## Homo sapiens SQLE – Squalene monooxygenase (entries 1 to 212 of 636)

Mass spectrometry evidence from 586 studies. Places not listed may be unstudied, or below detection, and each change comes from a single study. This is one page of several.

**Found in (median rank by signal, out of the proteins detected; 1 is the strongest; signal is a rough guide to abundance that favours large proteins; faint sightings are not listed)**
- intestinal organoid monolayers (Homo sapiens with microbial community) — #520 of 6300 (1 study)
- MEL202 R625G-DEG cells — #690 of 7900 (1 study)
- Huh7 cells (Homo sapiens with Severe acute respiratory syndrome coronavirus 2) — #830 of 7600 (1 study)
- cervical squamous cell carcinoma cells — #890 of 6300 (1 study)
- low-grade serous ovarian cancer cells — #650 of 3400 (1 study)
- 92-1 cells — #610 of 2900 (1 study)
- N/TERT-1 keratinocytes — #950 of 6900 (1 study)
- D283 Med cells — #1200 of 9600 (1 study)
- Huh7 cells (Homo sapiens with SARS coronavirus) — #980 of 6500 (1 study)
- TT cells — #1100 of 8100 (1 study)
- MEG-01 cells — #1100 of 7300 (2 studies, 760 to 1400)
- Calu-3 cells — #1200 of 7400 (2 studies, 740 to 1600)
- trophectoderm-like cells — #1400 of 8600 (1 study)
- Huh7 cells (Homo sapiens with MERS coronavirus) — #1300 of 6900 (1 study)
- THP-1 macrophages (Homo sapiens with Vaccinia virus) — #1400 of 7200 (1 study)
- cultured breast cell line — #1400 of 6900 (1 study)
- 293T cells (Homo sapiens with Severe acute respiratory syndrome coronavirus 2) — #1500 of 7600 (1 study)
- 293T cells — #1500 of 7600 (1 study)
- stem cell-derived cerebral organoids — #1300 of 5600 (1 study)
- SU.86.86 cells — #1600 of 7900 (1 study)
- Panc 10.05 cells — #1300 of 5500 (1 study)
- Calu-3 cells (Homo sapiens with Severe acute respiratory syndrome coronavirus 2) — #1500 of 7400 (4 studies, 680 to 2000)
- fibroblasts (Homo sapiens with human cytomegalovirus) — #1400 of 6600 (1 study)
- UPMM3 cells — #1000 of 3200 (1 study)
- induced pluripotent stem cells — #1600 of 7700 (14 studies, middle half 1200 to 2600)
- neural stem cells — #1700 of 8400 (2 studies, 950 to 2400)
- organotypic epidermis — #1600 of 6700 (1 study)
- COR-L24 cells — #1800 of 8500 (1 study)
- CuFi-5 cells — #1200 of 3700 (1 study)
- Hs 578T cells — #1500 of 5800 (1 study)
- HepAD38 cells — #1300 of 4400 (1 study)
- HFFF-TERT fibroblasts (Homo sapiens with human cytomegalovirus) — #1500 of 5800 (1 study)
- CHLA-266 cells — #1100 of 2700 (1 study)
- brain organoids (Homo sapiens with Oropouche virus) — #1500 of 5200 (1 study)
- intestinal epithelial cell monolayers — #1500 of 5500 (1 study)
- induced hepatocytes — #1600 of 5900 (1 study)
- HT-29 cells — #1800 of 7500 (5 studies, 220 to 3400)
- granulosa cells — #1300 of 4000 (4 studies, 1200 to 1700)
- fibroblasts (Homo sapiens with Human betaherpesvirus 5) — #1800 of 6900 (1 study)
- HPAC cells — #1700 of 6100 (1 study)
- KG-1 cells — #1700 of 6000 (1 study)
- THP-1 macrophages — #1500 of 4800 (7 studies, 830 to 2700)
- SW1463 cells — #2100 of 8600 (1 study)
- Caco-2 cells — #1700 of 5800 (2 studies, 1500 to 1900)
- Huh7 cells — #1900 of 7400 (9 studies, middle half 1300 to 3000)
- colon organoids — #2000 of 7500 (1 study)
- OV231 cells — #2000 of 7200 (1 study)
- enteroids — #1800 of 6300 (1 study)
- A549-hACE2 cells — #1900 of 6700 (1 study)
- hepatic progenitor cells — #1400 of 3400 (1 study)
- A549 cells (Homo sapiens with Influenza A virus) — #2200 of 8800 (2 studies, 2000 to 2500)
- blastocyst — #1800 of 5800 (1 study)
- N/TERT keratinocytes — #1600 of 4700 (1 study)
- proximal tubular epithelial cells — #1900 of 6400 (1 study)
- glioma stem cells — #2000 of 7000 (3 studies, 1900 to 2200)
- HEL92.1.7 cells — #1800 of 5800 (1 study)
- monocyte-derived macrophages — #1700 of 5100 (2 studies, 1300 to 2100)
- metastatic pancreatic ductal adenocarcinoma tumor — #2000 of 7000 (1 study)
- cortical organoids — #1700 of 4900 (3 studies, 1200 to 2100)
- glioblastoma cells — #2000 of 6900 (2 studies, 970 to 3100)
- MFM223 and MDA-MB-231 cells — #2000 of 6900 (1 study)
- MCF-7 cells — #1900 of 6100 (22 studies, middle half 1600 to 2400)
- skin organoid epidermis — #2100 of 7100 (1 study)
- UPMD2 cells — #1400 of 3200 (1 study)
- embryonic stem cells — #2100 of 7200 (5 studies, 1100 to 3100)
- UPMM2 cells — #1400 of 3000 (1 study)
- ERα-CALUX cells — #1700 of 4700 (1 study)
- A549-ACE2 cells (Homo sapiens with Severe acute respiratory syndrome-related coronavirus) — #1900 of 5700 (1 study)
- MNT-1 cells — #1900 of 5800 (2 studies, 1800 to 2000)
- naive pluripotent stem cells — #1600 of 4300 (1 study)
- microglia — #2200 of 7200 (1 study)
- adipocytes — #1400 of 3000 (1 study)
- OMM2.3 cells — #1500 of 3300 (1 study)
- A549-hACE2 cells (Homo sapiens with Severe acute respiratory syndrome coronavirus 2) — #2100 of 6700 (1 study)
- bronchial epithelial cells (Homo sapiens with Severe acute respiratory syndrome coronavirus 2) — #1900 of 5400 (1 study)
- keratinocytes — #1700 of 4000 (3 studies, 1300 to 2400)
- A673 cells — #2100 of 5900 (2 studies, 1500 to 2600)
- OCI-Ly1 cells — #2400 of 7900 (1 study)
- bronchial epithelial cells (Homo sapiens with Severe acute respiratory syndrome-related coronavirus) — #2000 of 5400 (1 study)
- THP-1 cells (Homo sapiens with Mycobacterium marinum) — #1500 of 3100 (1 study)
- SU-DIPGXIII cells — #1400 of 2600 (1 study)
- cerebral organoids — #2100 of 6100 (6 studies, 1500 to 2500)
- PEO1 cells — #2200 of 6300 (1 study)
- glioblastoma stem cells — #1400 of 2500 (1 study)
- KG-1a cells — #2100 of 6000 (1 study)
- iPSC-derived macrophages — #2200 of 6100 (2 studies, 1900 to 2400)
- LS1034 cells — #2500 of 7900 (1 study)
- bile duct — #1900 of 4600 (1 study)
- gastric cancer cell lines — #2400 of 7500 (1 study)
- HBLAK cells — #1400 of 2400 (1 study)
- SET-2 cells — #2100 of 5900 (1 study)
- SK-N-BE(2)-C cells — #1900 of 4700 (1 study)
- patient-derived tumoroids — #2300 of 6600 (1 study)
- HepG2 cells — #2300 of 6400 (18 studies, middle half 1700 to 2500)
- JJN-3 cells — #2600 of 8400 (1 study)
- CD8+ CAR-T cells — #2300 of 6400 (1 study)
- RS4;11 cells — #2200 of 5800 (1 study)
- SaOS-2 cells — #2100 of 5400 (2 studies, 1500 to 2600)
- 1411H cells — #1300 of 2100 (1 study)
- iPSC-derived neuronal cells — #2500 of 7600 (1 study)
- MCF7-TR cells — #1600 of 3100 (1 study)
- Huh-7 Lunet cells — #1500 of 2700 (1 study)
- HGEK-16 gingival keratinocytes (Homo sapiens with Aggregatibacter actinomycetemcomitans) — #1700 of 3300 (1 study)
- diffuse intrinsic pontine glioma cells — #1500 of 2600 (1 study)
- HBEC3-KT cells — #2000 of 4600 (1 study)
- A549-ACE2 cells — #2200 of 5700 (3 studies, 2000 to 3500)
- KYSE-270 cells — #2700 of 8300 (1 study)
- PL-21 cells — #2300 of 5700 (1 study)
- trophoblast stem cells — #2200 of 5200 (2 studies, 1900 to 2400)
- MOLM-13 cells — #2300 of 5800 (3 studies, 1700 to 3000)
- HGEK-16 gingival keratinocytes (Homo sapiens with Aggregatibacter aphrophilus) — #1700 of 3300 (1 study)
- hepatocytes — #2000 of 4300 (6 studies, 1600 to 2600)
- placenta barrier model — #2600 of 7000 (1 study)
- HGEK-16 gingival keratinocytes — #1700 of 3100 (1 study)
- U2OS cells — #2400 of 5900 (16 studies, middle half 1800 to 3000)
- limbal epithelial stem cells — #2000 of 4100 (1 study)
- IMR-90 cells — #2700 of 7500 (1 study)
- DAOY cells — #2600 of 7000 (1 study)
- H1944 cells — #1600 of 2700 (1 study)
- hTERT-BJ-5ta fibroblasts — #1500 of 2300 (1 study)
- hepatocyte spheroids — #1800 of 3200 (3 studies, 1500 to 1800)
- HFFF-TERT fibroblasts — #2600 of 6900 (2 studies, 2300 to 2800)
- MRC-5 cells (Homo sapiens with Simian adenovirus Y25 with Severe acute respiratory syndrome coronavirus 2) — #2400 of 5900 (1 study)
- DLD-1 cells — #3000 of 8900 (3 studies, 2100 to 4500)
- liver sinusoidal endothelial cells — #2600 of 6800 (1 study)
- NCI-H660 cells — #3100 of 9500 (1 study)
- A-498 cells — #2700 of 7400 (1 study)
- cytotrophoblast progenitor cells — #1700 of 2900 (1 study)
- induced neurons — #2600 of 6700 (4 studies, 1900 to 4600)
- urothelial cells (Homo sapiens with BK polyomavirus) — #2800 of 7500 (1 study)
- iPSC-derived neurons — #2600 of 6600 (5 studies, 1200 to 3400)
- SK-N-BE(2) cells (Homo sapiens with Human alphaherpesvirus 3) — #2400 of 5600 (1 study)
- iPSC-derived astrocytes (Homo sapiens with JC polyomavirus) — #2800 of 7600 (1 study)
- pluripotent stem cell-derived neurons — #2100 of 4100 (1 study)
- Caco-2 cells (Homo sapiens with Severe acute respiratory syndrome coronavirus 2) — #2600 of 6300 (2 studies, 1500 to 3700)
- HGEK-16 gingival keratinocytes (Homo sapiens with Aggregatibacter aphrophilus with Aggregatibacter actinomycetemcomitans) — #1900 of 3300 (1 study)
- iPSC-derived cortical neurons — #2400 of 5500 (2 studies, 1700 to 3100)
- RT-112 cells — #1700 of 2600 (1 study)
- MCF10A cells — #2700 of 6800 (6 studies, 1300 to 4400)
- Ramos cells — #2700 of 6600 (3 studies, 2300 to 3100)
- hepatic stellate cells — #2600 of 6400 (1 study)
- urothelial cells — #2900 of 7500 (1 study)
- bronchial epithelial cells — #2200 of 4600 (2 studies, 2000 to 2500)
- retinal pigment epithelium — #2800 of 7100 (1 study)
- SK-BR-3 cells — #2200 of 4400 (2 studies, 1300 to 3100)
- A549 cells (Homo sapiens with Severe acute respiratory syndrome coronavirus 2) — #2400 of 5200 (2 studies, 1400 to 3400)
- bladder cancer cell lines — #2300 of 4900 (1 study)
- KM12 cells — #2200 of 4300 (1 study)
- GP2d cells — #2700 of 6200 (1 study)
- neural progenitor cells — #2900 of 7300 (3 studies, 2100 to 3900)
- K562 cells — #2800 of 6900 (17 studies, middle half 2500 to 3200)
- prostate cancer cells — #3100 of 8400 (2 studies, 1900 to 4300)
- skin — #2000 of 3400 (1 study)
- A549-ACE2 cells (Homo sapiens with Severe acute respiratory syndrome coronavirus 2) — #2700 of 6000 (2 studies, 2100 to 3200)
- embryoid bodies — #2900 of 7200 (1 study)
- liver — #2400 of 4900 (14 studies, middle half 2300 to 2800)
- iPSC-derived neural cells — #3100 of 8300 (1 study)
- LS174T cells — #2700 of 6000 (1 study)
- A549 cells (Homo sapiens with Simian adenovirus Y25 with Severe acute respiratory syndrome coronavirus 2) — #2700 of 6400 (1 study)
- HEL cells — #2500 of 5500 (1 study)
- prostate cancer organoids — #2900 of 7100 (1 study)
- EBC-1 cells — #2900 of 7100 (1 study)
- SCaBER cells — #2600 of 5400 (1 study)
- LUHMES cells — #2400 of 4700 (2 studies, 2100 to 2700)
- Jurkat cells — #3000 of 7500 (9 studies, middle half 2700 to 3600)
- jejunal enteroids — #2900 of 6700 (1 study)
- iPSC-derived cardiomyocyte differentiation culture — #2300 of 4400 (1 study)
- iPSC-derived midbrain progenitor cells — #2900 of 6700 (1 study)
- HMy2.C1R cells — #3100 of 7700 (1 study)
- colorectal cancer organoids — #2800 of 6300 (2 studies, 1900 to 3700)
- MM6 cells — #2800 of 5900 (1 study)
- NT2-D1 cells — #2500 of 4800 (1 study)
- germinal vesicle oocytes — #2800 of 6000 (1 study)
- stratum corneum — #2100 of 3500 (1 study)
- LOUCY cells — #2200 of 3600 (1 study)
- mesangial cells — #3000 of 6800 (1 study)
- HFFF-TERT fibroblasts (Homo sapiens with Human betaherpesvirus 5) — #3000 of 7000 (2 studies, 1300 to 4700)
- NALM-6 cells — #3300 of 8100 (1 study)
- iPSC-derived dopaminergic neurons — #3400 of 8800 (1 study)
- telencephalic organoids — #2800 of 5900 (1 study)
- MRC-5 cells — #2800 of 5900 (1 study)
- ARPE-19 cells — #3000 of 6600 (2 studies, 2600 to 3400)
- kidney tubular epithelial cells — #3500 of 9200 (1 study)
- HaCaT cells (Homo sapiens with Human alphaherpesvirus 1) — #2800 of 5800 (1 study)
- KGN cells — #2500 of 4600 (2 studies, 2400 to 2600)
- kidney organoids — #2400 of 4200 (1 study)
- iPSC-derived cardiac cells — #3000 of 6800 (1 study)
- A549 cells — #3100 of 6900 (19 studies, middle half 2800 to 3800)
- GAMG cells — #3100 of 7000 (2 studies, 2500 to 3600)
- double-positive cells — #2800 of 5800 (1 study)
- OKF6/TERT1 cells — #2400 of 4100 (1 study)
- LP-1 cells — #3300 of 8100 (1 study)
- BT-474 cells — #3300 of 7700 (2 studies, 2500 to 4000)
- SK-HEP-1 cells — #2200 of 3600 (1 study)
- cardiac microtissue — #2100 of 3300 (1 study)
- MV4-11 cells — #3100 of 6700 (5 studies, 2900 to 4500)
- Mono-Mac-6 cells — #2900 of 6000 (1 study)
- 2-cell embryo — #2900 of 6100 (1 study)
- OE33 cells — #2500 of 4600 (2 studies, 1700 to 3300)
- ME-1 cells — #2900 of 5800 (1 study)
- iPSC-derived midbrain dopaminergic neurons — #3100 of 6800 (2 studies, 2900 to 3300)
- BE(2)-C cells — #3300 of 7400 (1 study)
- HFF-1 cells (Homo sapiens with Human betaherpesvirus 5) — #2700 of 5100 (1 study)
- liver spheroids — #2900 of 5900 (1 study)
- SK-MEL-147 cells — #3400 of 8000 (1 study)
- T47D cells — #3200 of 6900 (1 study)
- SK-N-BE(2) cells — #3100 of 6600 (2 studies, 2600 to 3700)
- Ishikawa cells — #3200 of 6800 (1 study)
- cultured adipocytes — #3000 of 6000 (1 study)
- lentoid bodies — #3600 of 8700 (1 study)
- HAP1 cells — #3300 of 7100 (9 studies, middle half 2400 to 4300)
- fibroblasts — #3300 of 7200 (2 studies, 3200 to 3400)